**Saccharomyces cerevisiae SEC16 (COPII coat assembly protein SEC16) [P48415]**

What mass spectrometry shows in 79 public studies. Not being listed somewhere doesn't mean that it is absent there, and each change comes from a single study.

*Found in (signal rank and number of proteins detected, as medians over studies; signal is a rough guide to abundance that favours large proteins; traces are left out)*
- colonies; #660 of 2500 (1 study)
- cultured cells; #900 of 3300 (68 studies, middle half 650 to 1300)
- meiotic cells; #1100 of 2600 (1 study)

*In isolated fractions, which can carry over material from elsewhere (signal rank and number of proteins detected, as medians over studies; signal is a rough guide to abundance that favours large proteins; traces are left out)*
- cultured cells, crude membranes; #70 of 3500 (1 study)
- cultured cells, carbonate-washed membranes; #130 of 2900 (1 study)
- cultured cells, ER membranes, Rtn1 immunoisolation; #280 of 2300 (1 study)
- cultured cells, ER membranes, Elo3 immunoisolation; #320 of 2100 (1 study)
- cultured cells, soluble fraction; #520 of 2200 (2 studies, 360 to 680)
- cultured cells, insoluble fraction; #630 of 3200 (2 studies, 400 to 870)

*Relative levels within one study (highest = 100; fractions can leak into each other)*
- fractions of cultured cells: crude membranes 100, carbonate-washed membranes 76, ER membranes, Rtn1 immunoisolation 70, whole 44
- fractions of cultured cells: 50 kDa filter retentate 100, 30 kDa filter retentate 91, 100 kDa filter retentate 35

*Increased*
- 46 °C for 10 min vs 25 °C, in soluble fraction of Saccharomyces cerevisiae cultures: 2.1x (n=3)
- 46 °C for 30 min vs 25 °C, in soluble fraction of Saccharomyces cerevisiae cultures: 1.9x (n=3)
- Hsf1 depletion with Msn2/Msn4 deletion vs wild type, at 42 °C for 60 min, in Saccharomyces cerevisiae cells: 1.8x (n=3)
- Sam37 S194E,S199E,T201E phosphomimetic mutant vs wild type, both at 37 °C, in mitochondria isolated from Saccharomyces cerevisiae YPH499 cells: 1.6x (n=4)

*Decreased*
- desiccated and rehydrated soluble fraction vs total lysate, in clarified lysate of Saccharomyces cerevisiae BY4742 cells from log-phase culture: 1.8x (n=3)

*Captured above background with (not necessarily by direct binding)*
- eGFP-Atg8 pull-down vs untagged control, in anti-GFP pull-downs from rapamycin-treated Saccharomyces cerevisiae cells: 4.5x (n=4)
- Pab1-TAP pull-down vs total extract, in TAP-tag purifications from Saccharomyces cerevisiae cells vs total protein extract of Saccharomyces cerevisiae cells: 20x (n=3)
- V5-Pdr3 pull-down vs untagged control, both under import stress, in anti-V5 pull-downs of V5-Pdr3 from W303 yeast cells vs anti-V5 pull-downs from W303 yeast cells (no V5 tag control): 2.8x (n=2)
- EWS::FLI1-expressing cells vs empty plasmid cells, anti-EWSR1 pull-down, in anti-EWSR1 immunoprecipitates from Saccharomyces cerevisiae cells: 3.3x (n=3)

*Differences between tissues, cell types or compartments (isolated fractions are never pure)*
- Elo3-isolated ER membranes vs whole cell lysate, in Saccharomyces cerevisiae cells expressing Elo3 bait grown in SCD complete medium: 1.5x higher (n=3)
- Rtn1-isolated ER membranes vs whole cell lysate, in Saccharomyces cerevisiae cells expressing Rtn1 bait grown in SCD complete medium: 1.6x higher (n=3)

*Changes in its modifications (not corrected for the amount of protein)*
- S112 phosphorylation (P48415): nitrogen starvation vs exponential growth, wild type, in Saccharomyces cerevisiae wild-type cells grown in synthetic dextrose complete medium: 1.6x lower (n=6)
- S1404 phosphorylation (P48415): nitrogen starvation vs exponential growth, wild type, in Saccharomyces cerevisiae wild-type cells grown in synthetic dextrose complete medium: 1.8x lower (n=6)
- S144 phosphorylation (P48415): starvation vs exponential growth, in Saccharomyces cerevisiae BY4741 cells: 4.5x higher (n=2)
- S1511 phosphorylation (P48415): nitrogen starvation vs exponential growth, wild type, in Saccharomyces cerevisiae wild-type cells grown in synthetic dextrose complete medium: 1.5x lower (n=6)
- S1511 phosphorylation (P48415): starvation vs exponential growth, in Saccharomyces cerevisiae BY4741 cells: 1.7x lower (n=2)
- S1515 phosphorylation (P48415): starvation vs exponential growth, in Saccharomyces cerevisiae BY4741 cells: 4.9x lower (n=2)
- S1550 phosphorylation (P48415): nitrogen starvation vs exponential growth, wild type, in Saccharomyces cerevisiae wild-type cells grown in synthetic dextrose complete medium: 1.8x lower (n=6)
- S1578 phosphorylation (P48415): starvation vs exponential growth, in Saccharomyces cerevisiae BY4741 cells: 1.7x lower (n=2)
- S1582 phosphorylation (P48415): nitrogen starvation vs exponential growth, wild type, in Saccharomyces cerevisiae wild-type cells grown in synthetic dextrose complete medium: 1.7x lower (n=6)
- S1602 phosphorylation (P48415): rapamycin for 1 h vs untreated, in npr1 deletion cells, in Saccharomyces cerevisiae cells grown in synthetic dextrose complete medium: 1.5x higher (n=3)
- S1602 phosphorylation (P48415): starvation vs exponential growth, in Saccharomyces cerevisiae BY4741 cells: 7.6x higher (n=2)
- S1611 phosphorylation (P48415): nitrogen starvation vs exponential growth, wild type, in Saccharomyces cerevisiae wild-type cells grown in synthetic dextrose complete medium: 1.8x higher (n=6)
- S1611 phosphorylation (P48415): starvation vs exponential growth, in Saccharomyces cerevisiae BY4741 cells: 1.7x lower (n=2)
- S1617 phosphorylation (P48415): nitrogen starvation vs exponential growth, wild type, in Saccharomyces cerevisiae wild-type cells grown in synthetic dextrose complete medium: 1.9x lower (n=6)
- S1617 phosphorylation (P48415): starvation vs exponential growth, in Saccharomyces cerevisiae BY4741 cells: 4.3x lower (n=2)
- S1641 phosphorylation (P48415): starvation vs exponential growth, in Saccharomyces cerevisiae BY4741 cells: quantified only in Exponential (n=2)
- S1760 phosphorylation (P48415): rapamycin for 1 h vs untreated, in npr1 deletion cells, in Saccharomyces cerevisiae cells grown in synthetic dextrose complete medium: 2.3x higher (n=3)
- S1778 phosphorylation (P48415): rapamycin for 1 h vs untreated, in npr1 deletion cells, in Saccharomyces cerevisiae cells grown in synthetic dextrose complete medium: 2.1x higher (n=3)
- S1778 phosphorylation (P48415): heat shock vs exponential growth, both untreated, in Saccharomyces cerevisiae cells grown in SD medium: quantified only in exponential untreated (n=3)
- S1778 phosphorylation (P48415): starvation vs exponential growth, in Saccharomyces cerevisiae BY4741 cells: 5.9x higher (n=2)
- S1961 phosphorylation (P48415): nitrogen starvation vs exponential growth, wild type, in Saccharomyces cerevisiae wild-type cells grown in synthetic dextrose complete medium: 3.3x lower (n=6)
- S1986 phosphorylation (P48415): starvation vs exponential growth, in Saccharomyces cerevisiae BY4741 cells: 4.6x lower (n=2)
- S1992 phosphorylation (P48415): starvation vs exponential growth, in Saccharomyces cerevisiae BY4741 cells: 6.6x lower (n=2)
- S2139 phosphorylation (P48415): rapamycin for 1 h vs untreated, in npr1 deletion cells, in Saccharomyces cerevisiae cells grown in synthetic dextrose complete medium: 1.9x lower (n=3)
- S2139 phosphorylation (P48415): nitrogen starvation vs exponential growth, wild type, in Saccharomyces cerevisiae wild-type cells grown in synthetic dextrose complete medium: 1.8x lower (n=6)
- S2144 phosphorylation (P48415): nocodazole mitotic arrest (90 min) vs early S-phase (30 min) after release from G1, in W303 Saccharomyces cerevisiae cells synchronized in G1 with alpha factor and released: 1.7x higher (n=3)
- S2144 phosphorylation (P48415): PKA inhibitor vs untreated, in exponential growth, in Saccharomyces cerevisiae cells grown in SD medium: 2.3x higher (n=3)
- S2150 phosphorylation (P48415): rapamycin for 1 h vs untreated, in npr1 deletion cells, in Saccharomyces cerevisiae cells grown in synthetic dextrose complete medium: 1.7x lower (n=3)
- S2150 phosphorylation (P48415): nitrogen starvation vs exponential growth, wild type, in Saccharomyces cerevisiae wild-type cells grown in synthetic dextrose complete medium: 6.4x lower (n=6)
- S30 phosphorylation (P48415): starvation vs exponential growth, in Saccharomyces cerevisiae BY4741 cells: 6.5x higher (n=2)
- S305 phosphorylation (P48415): nitrogen starvation vs exponential growth, wild type, in Saccharomyces cerevisiae wild-type cells grown in synthetic dextrose complete medium: 1.6x lower (n=6)
- S358 phosphorylation (P48415): 8 days of starvation vs exponential growth, both untreated, in Saccharomyces cerevisiae cells grown in SD medium: quantified only in day 8 untreated (n=3)
- S370 phosphorylation (P48415): 8 days of starvation vs exponential growth, both untreated, in Saccharomyces cerevisiae cells grown in SD medium: quantified only in day 8 untreated (n=3)
- S370 phosphorylation (P48415): heat shock vs exponential growth, both untreated, in Saccharomyces cerevisiae cells grown in SD medium: quantified only in heat shock untreated (n=3)
- S370 phosphorylation (P48415): starvation vs exponential growth, in Saccharomyces cerevisiae BY4741 cells: 3.8x higher (n=2)
- S44 phosphorylation (P48415): starvation vs exponential growth, in Saccharomyces cerevisiae BY4741 cells: quantified only in Exponential (n=2)
- S472 phosphorylation (P48415): starvation vs exponential growth, in Saccharomyces cerevisiae BY4741 cells: quantified only in Exponential (n=2)
- S499 phosphorylation (P48415): rapamycin for 1 h vs untreated, in npr1 deletion cells, in Saccharomyces cerevisiae cells grown in synthetic dextrose complete medium: 1.6x higher (n=3)
- S660 phosphorylation (P48415): rim15 deletion vs wild type, both treated with rapamycin for 1 h, in Saccharomyces cerevisiae cells grown in synthetic dextrose complete medium: 3.6x lower (n=3)
- S660 phosphorylation (P48415): nitrogen starvation vs exponential growth, wild type, in Saccharomyces cerevisiae wild-type cells grown in synthetic dextrose complete medium: 1.6x higher (n=6)
- S663 phosphorylation (P48415): heat shock vs exponential growth, both untreated, in Saccharomyces cerevisiae cells grown in SD medium: 9x lower (n=3)
- S663 phosphorylation (P48415): starvation vs exponential growth, in Saccharomyces cerevisiae BY4741 cells: 1.8x higher (n=2)
- S674 phosphorylation (P48415): rapamycin for 1 h vs untreated, in npr1 deletion cells, in Saccharomyces cerevisiae cells grown in synthetic dextrose complete medium: 1.9x lower (n=3)
- S674 phosphorylation (P48415): heat shock vs exponential growth, both untreated, in Saccharomyces cerevisiae cells grown in SD medium: quantified only in exponential untreated (n=3)
- S674 phosphorylation (P48415): nitrogen starvation vs exponential growth, wild type, in Saccharomyces cerevisiae wild-type cells grown in synthetic dextrose complete medium: 2.7x lower (n=6)
- S678 phosphorylation (P48415): rapamycin for 1 h vs untreated, in npr1 deletion cells, in Saccharomyces cerevisiae cells grown in synthetic dextrose complete medium: 1.7x lower (n=3)
- S678 phosphorylation (P48415): 8 days of starvation vs exponential growth, both untreated, in Saccharomyces cerevisiae cells grown in SD medium: 3.4x lower (n=3)
- S678 phosphorylation (P48415): heat shock vs exponential growth, both untreated, in Saccharomyces cerevisiae cells grown in SD medium: 3.5x lower (n=3)
- S678 phosphorylation (P48415): nitrogen starvation vs exponential growth, wild type, in Saccharomyces cerevisiae wild-type cells grown in synthetic dextrose complete medium: 2.1x lower (n=6)
- S678 phosphorylation (P48415): starvation vs exponential growth, in Saccharomyces cerevisiae BY4741 cells: 1.6x lower (n=2)
- S681 phosphorylation (P48415): 8 days of starvation vs exponential growth, both untreated, in Saccharomyces cerevisiae cells grown in SD medium: 5.3x lower (n=3)
- S681 phosphorylation (P48415): heat shock vs exponential growth, both untreated, in Saccharomyces cerevisiae cells grown in SD medium: 5.6x lower (n=3)
- S681 phosphorylation (P48415): starvation vs exponential growth, in Saccharomyces cerevisiae BY4741 cells: 2.1x lower (n=2)
- S706 phosphorylation (P48415): rim15 deletion vs wild type, both treated with rapamycin for 1 h, in Saccharomyces cerevisiae cells grown in synthetic dextrose complete medium: 1.9x higher (n=3)
- S749 phosphorylation (P48415): rapamycin for 1 h vs untreated, in npr1 deletion cells, in Saccharomyces cerevisiae cells grown in synthetic dextrose complete medium: 1.6x higher (n=3)
- S759 phosphorylation (P48415): rapamycin for 1 h vs untreated, in npr1 deletion cells, in Saccharomyces cerevisiae cells grown in synthetic dextrose complete medium: 1.9x lower (n=3)
- S759 phosphorylation (P48415): nocodazole mitotic arrest (90 min) vs early S-phase (30 min) after release from G1, in W303 Saccharomyces cerevisiae cells synchronized in G1 with alpha factor and released: 1.7x higher (n=3)
- S759 phosphorylation (P48415): 8 days of starvation vs exponential growth, both untreated, in Saccharomyces cerevisiae cells grown in SD medium: quantified only in exponential untreated (n=3)
- S759 phosphorylation (P48415): starvation vs exponential growth, in Saccharomyces cerevisiae BY4741 cells: 4.3x lower (n=2)
- S762 phosphorylation (P48415): 8 days of starvation vs exponential growth, both untreated, in Saccharomyces cerevisiae cells grown in SD medium: quantified only in exponential untreated (n=3)
- S762 phosphorylation (P48415): starvation vs exponential growth, in Saccharomyces cerevisiae BY4741 cells: 19x lower (n=2)
- S765 phosphorylation (P48415): PKA inhibitor vs untreated, in exponential growth, in Saccharomyces cerevisiae cells grown in SD medium: 2.2x higher (n=3)
- S765 phosphorylation (P48415): 8 days of starvation vs exponential growth, both untreated, in Saccharomyces cerevisiae cells grown in SD medium: quantified only in exponential untreated (n=3)
- S768 phosphorylation (P48415): PKA inhibitor vs untreated, in exponential growth, in Saccharomyces cerevisiae cells grown in SD medium: 2.7x higher (n=3)
- S768 phosphorylation (P48415): nitrogen starvation vs exponential growth, wild type, in Saccharomyces cerevisiae wild-type cells grown in synthetic dextrose complete medium: 1.5x higher (n=6)
- S768 phosphorylation (P48415): starvation vs exponential growth, in Saccharomyces cerevisiae BY4741 cells: 3.7x lower (n=2)
- S787 phosphorylation (P48415): nitrogen starvation vs exponential growth, wild type, in Saccharomyces cerevisiae wild-type cells grown in synthetic dextrose complete medium: 1.8x lower (n=6)
- S787 phosphorylation (P48415): starvation vs exponential growth, in Saccharomyces cerevisiae BY4741 cells: quantified only in Exponential (n=2)
- S806 phosphorylation (P48415): nocodazole mitotic arrest (90 min) vs early S-phase (30 min) after release from G1, in W303 Saccharomyces cerevisiae cells synchronized in G1 with alpha factor and released: 1.3x higher (n=3)
- S806 phosphorylation (P48415): starvation vs exponential growth, in Saccharomyces cerevisiae BY4741 cells: quantified only in Exponential (n=2)
- S840 phosphorylation (P48415): PKA inhibitor vs untreated, in exponential growth, in Saccharomyces cerevisiae cells grown in SD medium: 3.3x lower (n=3)
- S840 phosphorylation (P48415): heat shock vs exponential growth, both untreated, in Saccharomyces cerevisiae cells grown in SD medium: quantified only in exponential untreated (n=3)
- S840 phosphorylation (P48415): starvation vs exponential growth, in Saccharomyces cerevisiae BY4741 cells: 41x lower (n=2)
- S841 phosphorylation (P48415): heat shock vs exponential growth, both untreated, in Saccharomyces cerevisiae cells grown in SD medium: 3.8x lower (n=3)
- S841 phosphorylation (P48415): starvation vs exponential growth, in Saccharomyces cerevisiae BY4741 cells: 6.9x lower (n=2)
- S844 phosphorylation (P48415): nitrogen starvation vs exponential growth, wild type, in Saccharomyces cerevisiae wild-type cells grown in synthetic dextrose complete medium: 2.3x lower (n=6)
- S970 phosphorylation (P48415): rim15 deletion vs wild type, both treated with rapamycin for 1 h, in Saccharomyces cerevisiae cells grown in synthetic dextrose complete medium: 2.5x lower (n=3)
- T1562 phosphorylation (P48415): nitrogen starvation vs exponential growth, wild type, in Saccharomyces cerevisiae wild-type cells grown in synthetic dextrose complete medium: 1.7x lower (n=6)
- T595 phosphorylation (P48415): rapamycin for 1 h vs untreated, in npr1 deletion cells, in Saccharomyces cerevisiae cells grown in synthetic dextrose complete medium: 1.8x higher (n=3)
- T595 phosphorylation (P48415): starvation vs exponential growth, in Saccharomyces cerevisiae BY4741 cells: 4.4x lower (n=2)